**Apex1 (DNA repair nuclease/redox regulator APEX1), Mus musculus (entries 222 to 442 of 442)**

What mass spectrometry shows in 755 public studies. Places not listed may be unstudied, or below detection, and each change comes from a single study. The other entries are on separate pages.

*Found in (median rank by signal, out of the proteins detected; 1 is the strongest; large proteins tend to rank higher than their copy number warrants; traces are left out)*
- lymph node fibroblastic reticular cells — #1100 of 2800 (1 study)
- lens fiber cells — #1000 of 2300 (1 study)
- kidney abscess (Mus musculus with Staphylococcus aureus) — #990 of 2100 (1 study)
- sciatic nerve — #1600 of 5500 (6 studies, 500 to 2600)
- hypothalamus — #1700 of 6200 (6 studies, 1200 to 2300)
- bone marrow-derived dendritic cells — #1200 of 2900 (2 studies, 810 to 1500)
- skin — #1100 of 2600 (4 studies, 920 to 1700)
- hippocampal CA pyramidal cell layer — #1300 of 3800 (1 study)
- brain endothelial cells — #1400 of 4300 (5 studies, 1200 to 2300)
- colon absorptive progenitor cells — #890 of 1600 (1 study)
- B16 cells — #1600 of 5600 (1 study)
- bone marrow-derived macrophages (Mus musculus with Mycobacterium avium) — #1000 of 2100 (1 study)
- kidney — #1600 of 5200 (23 studies, middle half 1400 to 1900)
- brown adipose tissue — #1500 of 4700 (8 studies, middle half 1400 to 1900)
- kidney glomerulus — #2100 of 8800 (1 study)
- subcutaneous adipose tissue — #1700 of 6200 (2 studies, 1500 to 2000)
- right atrium — #1600 of 5500 (2 studies, 1200 to 2100)
- liver sinusoidal endothelial cells — #1800 of 6500 (1 study)
- saliva — #1200 of 2700 (1 study)
- submandibular gland — #1400 of 3900 (1 study)
- quadriceps muscle — #1500 of 4700 (2 studies, 1100 to 2000)
- MH22a cells — #1800 of 6300 (1 study)
- epididymal white adipose tissue — #1700 of 5500 (4 studies, 1200 to 2200)
- primary hepatocytes — #1600 of 4900 (2 studies, 1300 to 1900)
- astrocytes — #1900 of 6800 (2 studies)
- hepatocellular carcinoma tumor — #770 of 1100 (1 study)
- lung neutrophils — #1500 of 4000 (2 studies, 1100 to 1800)
- visceral adipose tissue — #1900 of 6300 (2 studies, 1700 to 2100)
- left atrium — #1700 of 5300 (2 studies, 1100 to 2300)
- cardiomyocytes — #1800 of 5800 (2 studies, 1500 to 2100)
- monocytic MDSCs — #1000 of 1900 (1 study)
- sublingual gland — #1500 of 3900 (1 study)
- brain — #1700 of 5100 (41 studies, middle half 1500 to 2300)
- aortic arch — #1000 of 1700 (1 study)
- circle of Willis — #1600 of 4000 (1 study)
- hippocampal neurons — #2100 of 7300 (2 studies, 2000 to 2200)
- induced regulatory T cells — #1500 of 3800 (1 study)
- brainstem — #1800 of 5000 (2 studies, 1700 to 1800)
- liver endothelial cells — #1600 of 4100 (1 study)
- striatum — #1800 of 5400 (8 studies, middle half 1500 to 2200)
- small intestine epithelium — #1700 of 4200 (2 studies, 1000 to 2300)
- dentate gyrus — #1600 of 3800 (2 studies, 1300 to 1800)
- kidney (Mus musculus with Mouse kidney parvovirus) — #1200 of 2100 (1 study)
- dorsal root ganglion macrophages — #1100 of 1900 (1 study)
- γδT17 cells — #2000 of 6100 (1 study)
- activated T cells — #1200 of 2300 (1 study)
- intestine — #2000 of 6000 (4 studies, 570 to 2500)
- cerebral cortex — #1800 of 5000 (13 studies, middle half 1200 to 2400)
- soleus muscle — #1800 of 4900 (4 studies, 1300 to 2000)
- alveolar type 2 cells — #1600 of 3700 (1 study)
- corpus callosum — #1900 of 5100 (2 studies, 1600 to 2100)
- heart — #1800 of 4500 (23 studies, middle half 1600 to 2000)
- hepatocytes — #1900 of 4900 (4 studies, 450 to 2200)
- muscle — #1600 of 3500 (2 studies, 1200 to 2000)
- GT1-7 cells — #1600 of 3700 (1 study)
- cortical astrocytes — #1700 of 3900 (2 studies, 730 to 2600)
- cortical thymic epithelial cells — #1500 of 2900 (1 study)
- prefrontal cortex — #2000 of 5600 (4 studies, 1800 to 3100)
- 8-cell embryo — #1700 of 3900 (2 studies, 1400 to 2100)
- mini-oocytes — #2200 of 6000 (1 study)
- hippocampus — #1900 of 4500 (35 studies, middle half 1400 to 2000)
- skeletal muscle — #1700 of 3700 (11 studies, middle half 1500 to 1900)
- tibialis anterior muscle — #1500 of 3000 (1 study)
- aorta — #1900 of 4400 (3 studies, 1500 to 2200)
- pulmonary artery smooth muscle cells — #1300 of 2200 (1 study)
- MIN6 cells — #2100 of 5600 (2 studies, 1200 to 3100)
- synovial fluid — #1300 of 2000 (1 study)
- left ventricle — #2100 of 4900 (4 studies, 1500 to 2200)
- gastrocnemius muscle — #1900 of 4100 (3 studies, 1800 to 2000)
- thalamus — #2800 of 8800 (1 study)
- ear dermis — #1300 of 2000 (1 study)
- heart left ventricle — #1900 of 4200 (5 studies, 1300 to 2500)
- frontal cortex — #2200 of 5400 (2 studies, 1900 to 2500)
- right ventricle — #2100 of 4900 (3 studies, 1600 to 2200)
- bone marrow-derived dendritic cells (Mus musculus with Murine coronavirus) — #1500 of 2600 (1 study)
- blood plasma — #1500 of 2400 (1 study)
- kidney tubules — #2400 of 6100 (2 studies, 2300 to 2500)
- cerebrospinal fluid — #1800 of 2800 (1 study)
- aortic root — #1700 of 2400 (1 study)
- spinal cord — #2200 of 3300 (3 studies, 1800 to 2600)
- colon epithelium (Mus musculus with Citrobacter rodentium) — #3100 of 6300 (1 study)
- cultured hippocampal neurons — #2600 of 4400 (1 study)
- sperm — #2900 of 4700 (2 studies, 2400 to 3400)
- intestinal crypts — #2800 of 4100 (1 study)

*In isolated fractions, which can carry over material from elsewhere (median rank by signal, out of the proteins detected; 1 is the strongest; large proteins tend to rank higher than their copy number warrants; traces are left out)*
- embryonic stem cells, nuclear extract — #170 of 3200 (2 studies, 150 to 180)
- embryonic stem cells, chromatin — #170 of 3400 (6 studies, 110 to 800)
- embryonic fibroblasts, chromatin gradient fraction 4 — #150 of 1900 (1 study)
- early differentiated embryonic stem cells, chromatin — #260 of 4200 (1 study)
- embryonic fibroblasts, chromatin gradient fraction 3 — #140 of 990 (1 study)
- embryonic stem cells, nucleus — #290 of 4200 (3 studies, 250 to 300)
- pancreatic cancer cells, culture medium — #250 of 2800 (1 study)
- epiblast stem cells, chromatin — #310 of 4000 (1 study)
- J774 macrophages, light membranes — #320 of 3100 (1 study)
- MC38 cells, culture medium — #250 of 1800 (1 study)
- hepatocytes, culture medium — #230 of 1400 (1 study)
- retina outer nuclear layer, outer nuclear layer — #360 of 3200 (1 study)
- brain endothelial cells, extracellular vesicles — #490 of 4900 (1 study)
- C2C12 cells, cytoplasm — #590 of 6900 (1 study)
- bone marrow neutrophils, neutrophil extracellular traps (Mus musculus with SFTS virus) — #490 of 4200 (1 study)
- stem cells, chromatin — #500 of 4300 (1 study)
- bone marrow-derived macrophages, culture medium — #270 of 1200 (1 study)
- 8661 pancreatic cancer cells, culture medium — #430 of 2600 (1 study)
- iKras PDAC cells, OOPS organic phase — #440 of 2600 (1 study)
- brain microvessels, microvascular fragments — #860 of 9100 (1 study)
- mesothelial cells, cytosol — #590 of 4200 (1 study)
- embryonic stem cells, acid-extracted histones — #320 of 1200 (1 study)
- iKras PDAC cells, RNA-bound proteins (OOPS interface) — #490 of 2600 (1 study)
- small intestinal epithelial cells, cytosol — #680 of 4900 (1 study)
- cortical cultures, culture medium — #480 of 2500 (1 study)
- cortical cultures, culture medium (Mus musculus with Human alphaherpesvirus 1) — #490 of 2600 (1 study)
- embryonic stem cells, cytosol — #560 of 3300 (1 study)
- bone marrow neutrophils, neutrophil extracellular traps — #730 of 4600 (1 study)
- bone marrow, cytoplasm — #920 of 7300 (1 study)
- cortical neurons, membranes — #500 of 1900 (1 study)
- pachytene/diplotene/diakinesis spermatocytes, chromatin — #520 of 2000 (1 study)
- SCLC cells, extracellular vesicles — #570 of 2300 (1 study)
- embryonic fibroblasts, cytoplasm — #560 of 2000 (1 study)
- cancer-associated fibroblasts, culture medium — #760 of 3400 (1 study)
- MH-S cells, extracellular vesicles — #870 of 4300 (1 study)
- hippocampus, cytosol — #1200 of 7800 (1 study)
- 9091 pancreatic cancer cells, culture medium — #740 of 2700 (1 study)
- cerebral cortex, cytosol — #1300 of 8200 (1 study)
- cortical neuron soma, soma — #1100 of 5800 (1 study)
- heart, decellularized extracellular matrix — #740 of 2600 (1 study)
- hepatic stellate cells, cytosol — #820 of 3100 (1 study)
- liver, cytoplasm — #1300 of 6600 (1 study)
- liver, post-nuclear supernatant — #1000 of 3800 (1 study)
- pancreas, soluble fraction — #1000 of 4000 (1 study)
- embryonic fibroblasts, membranes — #1000 of 3700 (1 study)
- bone marrow, membranes — #1600 of 8500 (1 study)
- gonadal white adipocytes, culture medium — #1600 of 6900 (1 study)
- liver, nuclear extract — #1800 of 6500 (1 study)
- pluripotent stem cells, chromatin — #1600 of 5600 (1 study)

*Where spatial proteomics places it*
- nucleus — liver
- nuclear chromatin — E14TG2a cells
- chromatin — E14TG2a cells
- cytosol — RAW264.7 cells

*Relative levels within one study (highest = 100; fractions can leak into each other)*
- spleen 100, skeletal muscle 75, cerebellum 53, telencephalon 37, down to liver 17
- spleen 100, thymus 47, lung 1
- blastocyst 100, morula 64, 8-cell embryo 34, 4-cell embryo 26, down to late 1-cell embryo 14
- microglia 100, BV-2 cells 46, cultured microglia 21
- small intestine 100, large intestine 84, gonadal adipose tissue 78, liver 75, down to heart 38
- paw skin 100, dorsal root ganglion 35, dorsal spinal cord 27, sciatic nerve 19
- olfactory bulb 100, cerebellum 81, septum 49, hippocampus 46, down to tectum 36
- rod photoreceptors 100, retina 57, cone photoreceptors 48
- fractions of 4T1 cells: large extracellular vesicles 100, small extracellular vesicles 94, 2800 g pellet 74, blebbisomes 44, down to motile vesicles 24

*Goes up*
- trametinib plus nintedanib (3 days) vs untreated [secreted proteins in concentrated culture supernatant of mouse 9091 pancreatic cancer cells]: 2.3x (n=3)
- trametinib plus nintedanib (7 days) vs untreated [secreted proteins in concentrated culture supernatant of mouse 9091 pancreatic cancer cells]: 3.2x (n=3)
- leukemia with homozygous mutant IL7R vs control pro/pre-B cells [sorted CD45-intermediate B220-intermediate IgM-negative pro- and pre-B cell precursors from bone marrow of mice]: 1.8x (n=3)
- 96 h vs 0 h [mouse embryonic stem cell-derived gastruloids]: 1.6x (n=3)
- unilateral ureteral obstruction vs sham operation [kidney of adult mice]: 15x (n=5)
- MYC-driven hepatocellular carcinoma (MYC on) vs normal liver (MYC off) [liver of LAP-tTA/tetO-MYC mice]: 1.6x (n=9)
- NRF1 knockout vs control [liver of adult C57BL/6 mice]: 2x (n=12)
- bleomycin vs saline, in Vcan heterozygous mice [lung tissue of mice]: 2.1x (n=3)
- Ndufs4 knockout vs non-targeting control [allograft tumors of mouse melanoma cells grown in C57BL/6 mice]: 1.6x (n=4)
- 4F mini-oocytes (day 21) vs in vivo fully grown oocytes [oocyte-like cells (mini-oocytes) induced in culture from mouse embryonic stem cells vs fully grown oocytes collected from ovaries of mice]: 2.8x (n=3)
- 8F mini-oocytes (day 21) vs in vivo fully grown oocytes [oocyte-like cells (mini-oocytes) induced in culture from mouse embryonic stem cells vs fully grown oocytes collected from ovaries of mice]: 2.5x (n=3)
- morula vs 8-cell embryo [mouse oocytes and preimplantation embryos]: 1.6x (n=3)
- R6/2 vs non-carrier, both with astrocyte-targeted ZFP [striatum of mice]: 2x (n=3)

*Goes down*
- anti-CD40 + IL-4 (40 h) vs naive [B cells purified from lymph nodes of adult C57BL/6 mice]: 2.1x (n=3)
- anti-IgM (40 h) vs naive [B cells purified from lymph nodes of adult C57BL/6 mice]: 1.9x (n=3)
- anti-IgM + anti-CD40 (40 h) vs naive [B cells purified from lymph nodes of adult C57BL/6 mice]: 1.8x (n=3)
- anti-IgM + anti-CD40 + IL-4 (40 h) vs naive [B cells purified from lymph nodes of adult C57BL/6 mice]: 2.2x (n=3)
- anti-IgM + IL-4 (40 h) vs naive [B cells purified from lymph nodes of adult C57BL/6 mice]: 2.5x (n=3)
- 4 weeks vs 1 week of age [brain of C57BL/6J mice]: 1.6x (n=9)
- CD3/CD28 stimulation for 48 h vs not stimulated, Foxk1 knockout [CD8+ T cells from wild-type mice]: 2.3x (n=4)
- DSS colitis day 80 vs healthy [decellularized extracellular matrix of colon from mice]: 2.9x (n=5)
- wild-type C. rodentium-attached cells (6 dpi) vs uninfected [EpCAM+ colonic epithelial cells sorted from distal colon of C57BL/6 mice]: 2.3x (n=3)
- CRM12 C. rodentium-attached cells (6 dpi) vs uninfected [EpCAM+ colonic epithelial cells sorted from distal colon of C57BL/6 mice]: 2x (n=3)
- C. rodentium-attached vs non-attached cells, wild-type infection at 6 dpi [EpCAM+ colonic epithelial cells sorted from distal colon of C57BL/6 mice]: 1.5x (n=3)
- C. rodentium-attached vs non-attached cells, CRM12 infection at 6 dpi [EpCAM+ colonic epithelial cells sorted from distal colon of C57BL/6 mice]: 1.4x (n=3)
- Adam15 knockout vs wild type [serum-free conditioned medium of mouse CT26 colon carcinoma cells]: 1.3x (n=3)
- Beng50 vs untreated, wild-type cells [cultured mouse cells with wild-type ZNG1]: 1.6x (n=4)
- CYLD-deficient vs wild-type, day 3 of reprogramming [mouse embryonic fibroblasts and early iPSC colonies during reprogramming with Yamanaka factors]: 1.7x (n=3)
- CYLD-deficient vs wild-type, day 4 of reprogramming [mouse embryonic fibroblasts and early iPSC colonies during reprogramming with Yamanaka factors]: 2.1x (n=3)
- day 4 neutrophils vs day 0 progenitors, control cells [neutrophils differentiated from mouse Hoxb8 cells for 4 days vs mouse Hoxb8 cell-derived progenitors, before differentiation]: 2.2x (n=3)
- wild-type Citrobacter rodentium infection vs uninfected [intestinal epithelial cells isolated from the colon of mice]: 1.3x (n=2)
- 4 weeks vs 1 week of age [kidney of C57BL/6J mice]: 1.9x (n=10)
- Slc33a1 knockout with empty vector vs Slc33a1 cDNA add-back [Slc33a1 knockout KPK mouse lung cancer cells]: 1.4x (n=3)
- 24 h activation with anti-CD3/CD28 vs resting, young mice [naive CD4+ T cells purified from spleens of mice]: 1.6x (n=3)
- postnatal day 5 vs day 2 [oocytes isolated from mouse ovaries]: 4.5x (n=6)
- postnatal day 10 vs day 5 [oocytes isolated from mouse ovaries]: 1.8x (n=6)
- postnatal day 15 vs day 10 [oocytes isolated from mouse ovaries]: 1.9x (n=6)
- DMXAA (4 h) vs DMSO [serum-free conditioned medium of mouse RAW264.7 macrophage cells]: 2.4x (n=3)
- IFN-γ activation vs resting [phagosomes isolated from RAW264.7 mouse macrophages]: 1.8x (n=3)
- activated (CD11a-positive) vs control (CD11a-negative) CD4+ T cells, in wild-type mice [flow-sorted splenic CD4+ T cells from Plasmodium chabaudi-infected mice at day 6 of infection]: 3.1x (n=3)
- activated (CD11a-positive) vs control (CD11a-negative) CD4+ T cells, in P2rx7 knockout mice [flow-sorted splenic CD4+ T cells from Plasmodium chabaudi-infected mice at day 6 of infection]: 4.1x (n=3)
- high-fat diet vs control diet [subcutaneous white adipose tissue of adult male C57BL/6 mice]: 1.8x (n=6)
- high-fat diet in low responders vs control diet [subcutaneous white adipose tissue of adult male C57BL/6 mice]: 1.7x (n=5)

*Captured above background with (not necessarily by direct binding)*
- TurboID-expressing cells vs untransduced cells, both with biotin and PBS [streptavidin pull-downs of biotinylated proteins from BV-2 mouse microglia expressing TurboID alone vs streptavidin pull-downs of biotinylated proteins from untransduced BV-2 mouse microglia]: 3.9x (n=3)
- EdU pulse vs DMSO control, harvested immediately [streptavidin pull-downs of EdU-labelled DNA-bound proteins from murine polyomavirus-infected C57 mouse embryonic fibroblasts]: 4.3x (n=5)
- EdU pulse-chase (2 h) vs DMSO control with 2 h chase [streptavidin pull-downs of EdU-labelled DNA-bound proteins from murine polyomavirus-infected C57 mouse embryonic fibroblasts]: 5.2x (n=5)

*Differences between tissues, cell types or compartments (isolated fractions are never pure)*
- MoVes vs small EVs [extracellular vesicles from mouse 4T1 breast cancer cells]: 3.5x lower (n=3)
- MoVes vs large EVs [extracellular vesicles from mouse 4T1 breast cancer cells]: 4.9x lower (n=3)
- brain capillary fraction vs whole brain lysate [Mus musculus]: 3x lower (n=4)
- cerebellum vs hippocampus, males [Mus musculus synaptic membranes]: 5.7x higher (n=4)
- cerebellum vs frontal cortex [Mus musculus]: 1.6x higher (n=8)
- GFP-positive interneurons vs GFP-negative cells, both sham [Mus musculus]: 2.2x lower (n=6)
- dentate gyrus granule cells vs CA pyramidal cells [Mus musculus]: 3.3x higher (n=2)
- heart vs skeletal muscle [Mus musculus]: 3.7x lower (n=4)
- kidney vs liver, ZT4 [Mus musculus nuclear extract]: 1.6x lower (n=3)
- kidney vs liver, ZT7 [Mus musculus nuclear extract]: 4x lower (n=3)
- Lgr5-high cells vs Lgr5-low cells [Mus musculus]: 1.6x higher (n=12)
- liver vs brain [Mus musculus]: 1.5x higher (n=2)
- liver vs brain [Mus musculus]: 1.3x higher (n=2)
- mesangial cells vs endothelial cells [Mus musculus]: 1.7x lower (n=5)
- sorted mast cells vs total peritoneal exudate cells [Mus musculus]: 2.1x lower (n=6)
- outer nuclear layer vs photoreceptor segments, in control mice [Mus musculus]: 6.7x higher (n=6)
- epithelial cell-enriched fraction vs whole jejunum tissue [Mus musculus]: 2.1x lower (n=9)
- TIS vs parental cell lysate [Mus musculus T-cell blasts]: 15x lower (n=3)
- exosomes vs parental cell lysate [Mus musculus T-cell blasts]: 10x lower (n=3)
- TIS vs parental cell lysate [Mus musculus T-cell blasts]: 2.3x lower (n=3)
- exosomes vs parental cell lysate [Mus musculus T-cell blasts]: 3.1x lower (n=3)
- thymus vs spleen [Mus musculus]: 2.5x lower (n=3)

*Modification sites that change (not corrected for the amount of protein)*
- S18 phosphorylation (P28352): JAK2 V617F vs wild-type JAK2, both untreated [mouse Ba/F3 pro-B cells expressing JAK2]: 3.1x lower (n=4)
- S18 phosphorylation (P28352): EPO vs untreated, wild-type JAK2 [mouse Ba/F3 pro-B cells expressing JAK2]: 3x lower (n=4)
- S18 phosphorylation (P28352): 4OHT induction of cRAF-ErT2 (2 h) vs non-induced, both with DMSO [Erk1-knockout, Erk2-null mouse embryonic stem cells expressing analogue-sensitive Erk2 Q103A and inducible cRAF-ErT2]: 1.5x lower (n=3)
- S18 phosphorylation (UID11025): 1 Gy X-rays vs unirradiated, 5 min after irradiation [mouse IB10 embryonic stem cells]: 1.5x higher (n=6)
- S18 phosphorylation (P28352): hepatocyte Lkb1 knockout vs wild type, fasted [liver of adult male fasted mice with inducible hepatocyte-specific Lkb1 deletion or Cre-negative Lkb1 flox littermate controls]: 4.5x lower (n=4)
- S18 phosphorylation (P28352): 32 °C vs 37 °C, both in 350 mOsm/l medium [quiescent primary lung fibroblasts from mice, grown to confluence in culture]: 1.8x lower (n=2)
- S18 phosphorylation (P28352): day 3 vs day 1 after plating, Erk1 R84H [mouse NIH3T3 cell clones stably expressing human Erk1]: 2.4x lower (n=3)